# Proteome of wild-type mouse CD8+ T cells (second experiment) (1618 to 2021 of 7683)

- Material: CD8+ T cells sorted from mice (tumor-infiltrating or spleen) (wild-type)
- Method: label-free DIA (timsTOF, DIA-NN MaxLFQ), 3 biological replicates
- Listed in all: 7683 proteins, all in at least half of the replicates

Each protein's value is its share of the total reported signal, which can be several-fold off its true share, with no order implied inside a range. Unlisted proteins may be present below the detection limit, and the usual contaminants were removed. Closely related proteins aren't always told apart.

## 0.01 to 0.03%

| Gene | Name |
| --- | --- |
| Aarsd1 | Alanyl-tRNA editing protein Aarsd1 |
| Acbd3 | Golgi resident protein GCP60 |
| Acin1 | Apoptotic chromatin condensation inducer in the nucleus |
| Aco1 | Cytoplasmic aconitate hydratase |
| Acp3 | Prostatic acid phosphatase |
| Adpgk | ADP-dependent glucokinase |
| Adprh | ADP-ribosylhydrolase ARH1 |
| Aga | N(4)-(beta-N-acetylglucosaminyl)-L-asparaginase |
| Agps | Alkyldihydroxyacetonephosphate synthase, peroxisomal |
| Ahctf1 | Protein ELYS |
| Aip | AH receptor-interacting protein |
| Aldh16a1 | Aldehyde dehydrogenase family 16 member A1 |
| Aldh3a2 | Aldehyde dehydrogenase family 3 member A2 |
| Alox5 | Polyunsaturated fatty acid 5-lipoxygenase |
| Ap3b1 | AP-3 complex subunit beta-1 |
| Ap3d1 | AP-3 complex subunit delta-1 |
| Arfgef2 | Brefeldin A-inhibited guanine nucleotide-exchange protein 2 |
| Arl6ip1 | ADP-ribosylation factor-like protein 6-interacting protein 1 |
| Arsa | Arylsulfatase A |
| Arsb | Arylsulfatase B |
| Atad1 | Outer mitochondrial transmembrane helix translocase |
| Atad3a | ATPase family AAA domain-containing protein 3A |
| Atox1 | Copper transport protein ATOX1 |
| Atp5if1 | ATPase inhibitor, mitochondrial |
| Atp5me | ATP synthase F(0) complex subunit e, mitochondrial |
| Atp6v1d | V-type proton ATPase subunit D |
| B4galt1 | Beta-1,4-galactosyltransferase 1 |
| Babam2 | BRISC and BRCA1-A complex member 2 |
| Bag6 | Large proline-rich protein BAG6 |
| Baz1b | Tyrosine-protein kinase BAZ1B |
| Bdh1 | D-beta-hydroxybutyrate dehydrogenase, mitochondrial |
| Bles03 | UPF0696 protein C11orf68 homolog |
| Bri3bp | BRI3-binding protein |
| Cab39 | Calcium-binding protein 39 |
| Carhsp1 | Calcium-regulated heat stable protein 1 |
| Cars1 | Cysteine--tRNA ligase, cytoplasmic |
| Casp8 | Caspase-8 |
| Cavin2 | Caveolae-associated protein 2 |
| Cbr1 | Carbonyl reductase [NADPH] 1 |
| Ccdc47 | PAT complex subunit CCDC47 |
| Cdc42bpb | Serine/threonine-protein kinase MRCK beta |
| Cdc42ep1 | Cdc42 effector protein 1 |
| Cdc5l | Cell division cycle 5-like protein |
| Cdc73 | Parafibromin |
| Cdk5 | Cyclin-dependent kinase 5 |
| Cdk6 | Cyclin-dependent kinase 6 |
| Cdv3 | Protein CDV3 |
| Cers2 | Ceramide synthase 2 |
| Chaf1b | Chromatin assembly factor 1 subunit B |
| Cherp | Calcium homeostasis endoplasmic reticulum protein |
| Chmp5 | Charged multivesicular body protein 5 |
| Cisd1 | CDGSH iron-sulfur domain-containing protein 1 |
| Clptm1 | Putative lipid scramblase CLPTM1 |
| Cnnm4 | Metal transporter CNNM4 |
| Cnp | 2',3'-cyclic-nucleotide 3'-phosphodiesterase |
| Commd3 | COMM domain-containing protein 3 |
| Cope | Coatomer subunit epsilon |
| Copg2 | Coatomer subunit gamma-2 |
| Cops6 | COP9 signalosome complex subunit 6 |
| Coro7 | Coronin-7 |
| Cp | Ceruloplasmin |
| Cpsf2 | Cleavage and polyadenylation specificity factor subunit 2 |
| Cpt1a | Carnitine O-palmitoyltransferase 1, liver isoform |
| Crkl | Crk-like protein |
| Csde1 | Cold shock domain-containing protein E1 |
| Csnk2b | Casein kinase II subunit beta |
| Ctbp1 | C-terminal-binding protein 1 |
| Ctnna1 | Catenin alpha-1 |
| Cul4a | Cullin-4A |
| Cwc15 | Spliceosome-associated protein CWC15 homolog |
| Cyba | Cytochrome b-245 light chain |
| Czib | CXXC motif containing zinc binding protein |
| Dctn1 | Dynactin subunit 1 |
| Dcxr | L-xylulose reductase |
| Ddt | D-dopachrome decarboxylase |
| Ddx42 | ATP-dependent RNA helicase DDX42 |
| Derl1 | Derlin-1 |
| Dhrs7b | Dehydrogenase/reductase SDR family member 7B |
| Dhx36 | ATP-dependent DNA/RNA helicase DHX36 |
| Dmac2l | ATP synthase subunit s, mitochondrial |
| Dnajb1 | DnaJ homolog subfamily B member 1 |
| Dnajc10 | DnaJ homolog subfamily C member 10 |
| Dok3 | Docking protein 3 |
| Dpm1 | Dolichol-phosphate mannosyltransferase subunit 1 |
| Dpp7 | Dipeptidyl peptidase 2 |
| Drg2 | Developmentally-regulated GTP-binding protein 2 |
| Dusp3 | Dual specificity protein phosphatase 3 |
| Dut | Deoxyuridine 5'-triphosphate nucleotidohydrolase |
| Ears2 | Nondiscriminating glutamyl-tRNA synthetase EARS2, mitochondrial |
| Ech1 | Delta(3,5)-Delta(2,4)-dienoyl-CoA isomerase, mitochondrial |
| Eci2 | Enoyl-CoA delta isomerase 2 |
| Eea1 | Early endosome antigen 1 |
| Eif2b5 | Translation initiation factor eIF2B subunit epsilon |
| Eif3j1/Eif3j2 | Eukaryotic translation initiation factor 3 subunit J-A |
| Elp2 | Elongator complex protein 2 |
| Elp3 | Elongator complex protein 3 |
| Emc1 | ER membrane protein complex subunit 1 |
| Emc8 | ER membrane protein complex subunit 8 |
| Epb41l3 | Band 4.1-like protein 3 |
| Epdr1 | Mammalian ependymin-related protein 1 |
| Erlin1 | Erlin-1 |
| Etfdh | Electron transfer flavoprotein-ubiquinone oxidoreductase, mitochondrial |
| Exoc3 | Exocyst complex component 3 |
| Fads1 | Acyl-CoA (8-3)-desaturase |
| FAM120A | Constitutive coactivator of PPAR-gamma-like protein 1 |
| Fam3c | Protein FAM3C |
| Fcgr3 | Low affinity immunoglobulin gamma Fc region receptor III |
| Fcgrt | IgG receptor FcRn large subunit p51 |
| Fdps | Farnesyl pyrophosphate synthase |
| Fhl1 | Four and a half LIM domains protein 1 |
| Fhl3 | Four and a half LIM domains protein 3 |
| Fip1l1 | Pre-mRNA 3'-end-processing factor FIP1 |
| Fkbp15 | FK506-binding protein 15 |
| Fkbp7 | Peptidyl-prolyl cis-trans isomerase FKBP7 |
| Fkbp9 | Peptidyl-prolyl cis-trans isomerase FKBP9 |
| Flii | Protein flightless-1 homolog |
| Fmr1 | Fragile X messenger ribonucleoprotein 1 |
| Fnbp1 | Formin-binding protein 1 |
| Fubp3 | Far upstream element (FUSE) binding protein 3 |
| Fxr1 | RNA-binding protein FXR1 |
| G3bp2 | Ras GTPase-activating protein-binding protein 2 |
| Garre1 | Granule associated Rac and RHOG effector 1 |
| Gatad2a | Transcriptional repressor p66 alpha |
| Gatad2b | Transcriptional repressor p66-beta |
| Gatd1 | Glutamine amidotransferase-like class 1 domain-containing protein 1 |
| Gfm2 | Ribosome-releasing factor 2, mitochondrial |
| Gfus | GDP-L-fucose synthase |
| Gga1 | ADP-ribosylation factor-binding protein GGA1 |
| Ggta1 | N-acetyllactosaminide alpha-1,3-galactosyltransferase |
| Gimap7 | GTPase, IMAP family member 7 |
| Glmp | Glycosylated lysosomal membrane protein |
| Gmfb | Glia maturation factor beta |
| Gna13 | Guanine nucleotide-binding protein subunit alpha-13 |
| Gnaq | Guanine nucleotide-binding protein G(q) subunit alpha |
| Gnl3 | Guanine nucleotide-binding protein-like 3 |
| Gnpnat1 | Glucosamine 6-phosphate N-acetyltransferase |
| Gpd1l | Glycerol-3-phosphate dehydrogenase 1-like protein |
| Gripap1 | GRIP1-associated protein 1 |
| Gtf2f1 | General transcription factor IIF subunit 1 |
| Gtf3c1 | General transcription factor 3C polypeptide 1 |
| Gtf3c2 | General transcription factor 3C polypeptide 2 |
| Gtf3c4 | General transcription factor 3C polypeptide 4 |
| Gtpbp4 | GTP-binding protein 4 |
| Hdac2 | Histone deacetylase 2 |
| Heatr1 | HEAT repeat-containing protein 1 |
| Heatr3 | HEAT repeat-containing protein 3 |
| Hk3 | Hexokinase-3 |
| Hmox1 | Heme oxygenase 1 |
| Hspa1l | Heat shock 70 kDa protein 1-like |
| Hspg2 | Basement membrane-specific heparan sulfate proteoglycan core protein |
| Htra2 | Serine protease HTRA2, mitochondrial |
| Ifi35 | Interferon-induced 35 kDa protein homolog |
| Ifih1 | Interferon-induced helicase C domain-containing protein 1 |
| Ift81 | Intraflagellar transport protein 81 homolog |
| Il16 | Pro-interleukin-16 |
| Inpp5d | Phosphatidylinositol 3,4,5-trisphosphate 5-phosphatase 1 |
| Inpp5f | Phosphatidylinositide phosphatase SAC2 |
| Ints12 | Integrator complex subunit 12 |
| Ints3 | Integrator complex subunit 3 |
| Ipo9 | Importin-9 |
| Irf2bp2 | Interferon regulatory factor 2-binding protein 2 |
| Itgav | Integrin alpha-V |
| Itpr3 | Inositol 1,4,5-trisphosphate-gated calcium channel ITPR3 |
| Jak3 | Tyrosine-protein kinase JAK3 |
| Jup | Junction plakoglobin |
| Klc1 | Kinesin light chain 1 |
| Klc4 | Kinesin light chain 4 |
| Kpna2 | Importin subunit alpha-1 |
| Ktn1 | Kinectin |
| Lamtor3 | Ragulator complex protein LAMTOR3 |
| Larp7 | La-related protein 7 |
| Lck | Proto-oncogene tyrosine-protein kinase LCK |
| Ldah | Lipid droplet-associated hydrolase |
| Letm1 | Mitochondrial proton/calcium exchanger protein |
| Lima1 | LIM domain and actin-binding protein 1 |
| Lims1 | LIM and senescent cell antigen-like-containing domain protein 1 |
| Lrba | Lipopolysaccharide-responsive and beige-like anchor protein |
| Lrrc25 | Leucine-rich repeat-containing protein 25 |
| Lsm8 | U6 snRNA-associated Sm-like protein LSm8 |
| Ltbp3 | Latent-transforming growth factor beta-binding protein 3 |
| Luc7l3 | Luc7-like protein 3 |
| Lyar | Cell growth-regulating nucleolar protein |
| Mad2l1 | Mitotic spindle assembly checkpoint protein MAD2A |
| Man2a1 | Alpha-mannosidase 2 |
| Map1lc3b | Microtubule-associated protein 1 light chain 3 beta |
| Marf1 | Meiosis regulator and mRNA stability factor 1 |
| Mavs | Mitochondrial antiviral-signaling protein |
| Mccc1 | Methylcrotonoyl-CoA carboxylase subunit alpha, mitochondrial |
| Mdc1 | Mediator of DNA damage checkpoint protein 1 |
| Mecr | Enoyl-[acyl-carrier-protein] reductase, mitochondrial |
| Metap2 | Methionine aminopeptidase 2 |
| Mfsd10 | Major facilitator superfamily domain-containing protein 10 |
| Micu1 | Calcium uptake protein 1, mitochondrial |
| Mpeg1 | Macrophage-expressed gene 1 protein |
| Mroh1 | Maestro heat-like repeat-containing protein family member 1 |
| Mrpl2 | Large ribosomal subunit protein uL2m |
| Mrpl46 | Large ribosomal subunit protein mL46 |
| Mrto4 | mRNA turnover protein 4 homolog |
| Mtco1 | Cytochrome c oxidase subunit 1 |
| Mtrex | Exosome RNA helicase MTR4 |
| Naa50 | N-alpha-acetyltransferase 50 |
| Nae1 | NEDD8-activating enzyme E1 regulatory subunit |
| Napa | Alpha-soluble NSF attachment protein |
| Ncapg | Non-SMC condensin I complex, subunit G |
| Ncoa5 | Nuclear receptor coactivator 5 |
| Ncor1 | Nuclear receptor corepressor 1 |
| Ndrg1 | Protein NDRG1 |
| Ndufa2 | NADH dehydrogenase [ubiquinone] 1 alpha subcomplex subunit 2 |
| Ndufb4 | NADH dehydrogenase [ubiquinone] 1 beta subcomplex subunit 4 |
| Nfix | Nuclear factor 1 X-type |
| Nfkb1 | Nuclear factor NF-kappa-B p105 subunit |
| Nfxl1 | Nuclear transcription factor, X-box binding-like 1 |
| Nipsnap2 | Protein NipSnap homolog 2 |
| Nit2 | Omega-amidase NIT2 |
| Nlrx1 | NLR family member X1 |
| Nomo1 | BOS complex subunit NOMO1 |
| Nop9 | Nucleolar protein 9 |
| Nr2c2 | Nuclear receptor subfamily 2 group C member 2 |
| Nt5c2 | Cytosolic purine 5'-nucleotidase |
| Nucks1 | Nuclear ubiquitous casein and cyclin-dependent kinase substrate 1 |
| Nudcd2 | NudC domain-containing protein 2 |
| Nufip2 | FMR1-interacting protein NUFIP2 |
| Nup153 | Nuclear pore complex protein Nup153 |
| Nup160 | Nuclear pore complex protein Nup160 |
| Nup214 | Nuclear pore complex protein Nup214 |
| Nup43 | Nucleoporin Nup43 |
| Nup98 | Nuclear pore complex protein Nup98-Nup96 |
| Osbpl9 | Oxysterol-binding protein-related protein 9 |
| Pafah1b3 | Platelet-activating factor acetylhydrolase IB subunit alpha1 |
| Pald1 | Paladin |
| Papss1 | Bifunctional 3'-phosphoadenosine 5'-phosphosulfate synthase 1 |
| Pdcd10 | Programmed cell death protein 10 |
| Pdcd4 | Programmed cell death protein 4 |
| Pdcl3 | Phosducin-like protein 3 |
| Pds5a | Sister chromatid cohesion protein PDS5 homolog A |
| Pfkm | ATP-dependent 6-phosphofructokinase, muscle type |
| Pgls | 6-phosphogluconolactonase |
| Pigk | GPI-anchor transamidase |
| Pin1 | Peptidyl-prolyl cis-trans isomerase NIMA-interacting 1 |
| Pip4k2a | Phosphatidylinositol 5-phosphate 4-kinase type-2 alpha |
| Pla2g4a | Cytosolic phospholipase A2 |
| Plcg2 | 1-phosphatidylinositol 4,5-bisphosphate phosphodiesterase gamma-2 |
| Pld3 | 5'-3' exonuclease PLD3 |
| Plrg1 | Pleiotropic regulator 1 |
| Pls1 | Plastin-1 |
| Plxnb2 | Plexin-B2 |
| Pmpca | Mitochondrial-processing peptidase subunit alpha |
| Pmpcb | Mitochondrial-processing peptidase subunit beta |
| Poldip3 | Polymerase delta-interacting protein 3 |
| Polk | DNA polymerase kappa |
| Polr2b | DNA-directed RNA polymerase II subunit RPB2 |
| Ppa2 | Inorganic pyrophosphatase 2, mitochondrial |
| Ppm1a | Protein phosphatase 1A |
| Ppm1g | Protein phosphatase 1G |
| Ppp1cb | Serine/threonine-protein phosphatase PP1-beta catalytic subunit |
| Ppp1r21 | Protein phosphatase 1 regulatory subunit 21 |
| Ppp5c | Serine/threonine-protein phosphatase 5 |
| Ppp6c | Serine/threonine-protein phosphatase 6 catalytic subunit |
| Prcp | Lysosomal Pro-X carboxypeptidase |
| Preb | Guanine nucleotide-exchange factor SEC12 |
| Prim2 | DNA primase large subunit |
| Prpf6 | Pre-mRNA-processing factor 6 |
| Prune2 | Protein prune homolog 2 |
| Psap | Prosaposin |
| Psmb9 | Proteasome subunit beta type-9 |
| Psmd14 | 26S proteasome non-ATPase regulatory subunit 14 |
| Psmd9 | 26S proteasome non-ATPase regulatory subunit 9 |
| Ptar1 | Protein prenyltransferase alpha subunit repeat containing 1 |
| Ptgr1 | Prostaglandin reductase 1 |
| Pum3 | Pumilio homolog 3 |
| Pycard | Apoptosis-associated speck-like protein containing a CARD |
| Pygl | Glycogen phosphorylase, liver form |
| Qars1 | Glutamine--tRNA ligase |
| Qki | KH domain-containing RNA-binding protein QKI |
| Rad21 | Double-strand-break repair protein rad21 homolog |
| Ranbp2 | E3 SUMO-protein ligase RanBP2 |
| Rangap1 | Ran GTPase-activating protein 1 |
| Rassf2 | Ras association domain-containing protein 2 |
| Raver1 | Ribonucleoprotein PTB-binding 1 |
| Rbm25 | RNA-binding protein 25 |
| Rbpj | Recombining binding protein suppressor of hairless |
| Rela | Transcription factor p65 |
| Retreg3 | Reticulophagy regulator 3 |
| Rfc3 | Replication factor C subunit 3 |
| Rhot1 | Mitochondrial Rho GTPase 1 |
| Riok3 | Serine/threonine-protein kinase RIO3 |
| Riox2 | Ribosomal oxygenase 2 |
| Rnf141 | RING finger protein 141 |
| Rnf20 | E3 ubiquitin-protein ligase BRE1A |
| Rnmt | mRNA cap guanine-N(7) methyltransferase |
| Rnps1 | RNA-binding protein with serine-rich domain 1 |
| Romo1 | Reactive oxygen species modulator 1 |
| Rpl29 | Large ribosomal subunit protein eL29 |
| Rprd1b | Regulation of nuclear pre-mRNA domain-containing protein 1B |
| Rptor | Regulatory-associated protein of mTOR |
| Rraga | Ras-related GTP-binding protein A |
| Rras | Ras-related protein R-Ras |
| Rwdd1 | RWD domain-containing protein 1 |
| Sart1 | U4/U6.U5 tri-snRNP-associated protein 1 |
| Sart3 | Spliceosome associated factor 3, U4/U6 recycling protein |
| Sash3 | SAM and SH3 domain-containing protein 3 |
| Sbds | Ribosome maturation protein SBDS |
| Scamp3 | Secretory carrier-associated membrane protein 3 |
| Scfd1 | Sec1 family domain-containing protein 1 |
| Sdf2l1 | Stromal cell-derived factor 2-like protein 1 |
| Sec16a | Protein transport protein Sec16A |
| Sec24c | SEC24 homolog C, COPII coat complex component |
| Sec62 | Translocation protein SEC62 |
| Selenbp1 | Methanethiol oxidase |
| Selenot | Thioredoxin reductase-like selenoprotein T |
| Septin1 | Septin-1 |
| Septin10 | Septin-10 |
| Septin8 | Septin-8 |
| Serpinb9 | Leukocyte elastase inhibitor |
| Sf3a2 | Splicing factor 3A subunit 2 |
| Sf3b4 | Splicing factor 3B subunit 4 |
| Sfr1 | Swi5-dependent recombination DNA repair protein 1 homolog |
| Sgta | Small glutamine-rich tetratricopeptide repeat-containing protein alpha |
| Sh3bp1 | SH3 domain-binding protein 1 |
| Sh3d19 | SH3 domain-containing protein 19 |
| Shcbp1 | SHC SH2 domain-binding protein 1 |
| Skp1 | S-phase kinase-associated protein 1 |
| Slc12a4 | Solute carrier family 12 member 4 |
| Slc29a1 | Equilibrative nucleoside transporter 1 |
| Slc44a1 | Choline transporter-like protein 1 |
| Slirp | SRA stem-loop-interacting RNA-binding protein, mitochondrial |
| Smap2 | Stromal membrane-associated protein 2 |
| Smarca4 | SWI/SNF-related matrix-associated actin-dependent regulator of chromatin subfamily A member 4 |
| Smdt1 | Essential MCU regulator, mitochondrial |
| Snf8 | Vacuolar-sorting protein SNF8 |
| Snrpb2 | U2 small nuclear ribonucleoprotein B'' |
| Sod2 | Superoxide dismutase [Mn], mitochondrial |
| Sp100 | Nuclear autoantigen Sp-100 |
| Sp110 | Sp110 nuclear body protein |
| Spag7 | Sperm-associated antigen 7 |
| Spag9 | C-Jun-amino-terminal kinase-interacting protein 4 |
| Spcs2 | Signal peptidase complex subunit 2 |
| Sqor | Sulfide:quinone oxidoreductase, mitochondrial |
| Srp14 | Signal recognition particle 14 kDa protein |
| Srp68 | Signal recognition particle subunit SRP68 |
| Srsf9 | Serine/arginine-rich splicing factor 9 |
| Stag1 | Cohesin subunit SA-1 |
| Stat3 | Signal transducer and activator of transcription 3 |
| Stk4 | Serine/threonine-protein kinase 4 |
| Stmn1 | Stathmin |
| Stoml2 | Stomatin-like protein 2, mitochondrial |
| Supt5h | Transcription elongation factor SPT5 |
| Swap70 | Switch-associated protein 70 |
| Syk | Tyrosine-protein kinase SYK |
| Syne3 | Nesprin-3 |
| Synj1 | Synaptojanin-1 |
| Synpo | Synaptopodin |
| Taf15 | TAF15 RNA polymerase II, TATA box binding protein (TBP)-associated factor |
| Tap2 | Antigen peptide transporter 2 |
| Tfg | TFG protein |
| Thoc3 | THO complex subunit 3 |
| Timm23 | Mitochondrial import inner membrane translocase subunit Tim23 |
| Tmem165 | Putative divalent cation/proton antiporter TMEM165 |
| Tmem33 | Transmembrane protein 33 |
| Tnfaip8l2 | Tumor necrosis factor alpha-induced protein 8-like protein 2 |
| Tnpo3 | Transportin-3 |
| Top2a | DNA topoisomerase 2-alpha |
| Tpd52 | Tumor protein D52 |
| Tpp2 | Tripeptidyl-peptidase 2 |
| Trim12c | Tripartite motif-containing 12C |
| Trim14 | Tripartite motif-containing protein 14 |
| Trio | Triple functional domain protein |
| Trip12 | E3 ubiquitin-protein ligase TRIP12 |
| Trnt1 | CCA tRNA nucleotidyltransferase 1, mitochondrial |
| Tsg101 | Tumor susceptibility gene 101 protein |
| Ttll12 | Tubulin--tyrosine ligase-like protein 12 |
| Tubgcp3 | Gamma-tubulin complex component 3 |
| U2surp | U2 snRNP-associated SURP motif-containing protein |
| Ube2z | Ubiquitin-conjugating enzyme E2 Z |
| Ube3c | Ubiquitin-protein ligase E3C |
| Ubl5 | Ubiquitin-like protein 5 |
| Uck2 | Uridine-cytidine kinase 2 |
| Ufd1 | Ubiquitin recognition factor in ER-associated degradation protein 1 |
| Unc45a | Protein unc-45 homolog A |
| Usp39 | Ubiquitin carboxyl-terminal hydrolase 39 |
| Usp48 | Ubiquitin carboxyl-terminal hydrolase 48 |
| Utp14a | U3 small nucleolar RNA-associated protein 14 homolog A |
| Utp15 | U3 small nucleolar RNA-associated protein 15 homolog |
| Vav1 | Proto-oncogene vav |
| Virma | Protein virilizer homolog |
| Vmp1 | Vacuole membrane protein 1 |
| Vps11 | Vacuolar protein sorting-associated protein 11 homolog |
| Vrk1 | Serine/threonine-protein kinase VRK1 |
| Washc5 | WASH complex subunit 5 |
| Wdr43 | WD repeat-containing protein 43 |
| Wdr5 | WD repeat-containing protein 5 |
| Wdr73 | Integrator complex assembly factor WDR73 |
| Wdr77 | Methylosome protein WDR77 |
| Wdr91 | WD repeat-containing protein 91 |
| Wipf1 | WAS/WASL-interacting protein family member 1 |
| Wrnip1 | ATPase WRNIP1 |
| Xpo7 | Exportin-7 |
| Yme1l1 | ATP-dependent zinc metalloprotease YME1L1 |
| Zc3h18 | Zinc finger CCCH domain-containing protein 18 |
| Zc3hav1 | Zinc finger CCCH-type antiviral protein 1 |
| Znf24 | Zinc finger protein 24 |
| Znf346 | Zinc finger protein 346 |
| Znf706 | Zinc finger protein 706 |
| Zranb2 | Zinc finger Ran-binding domain-containing protein 2 |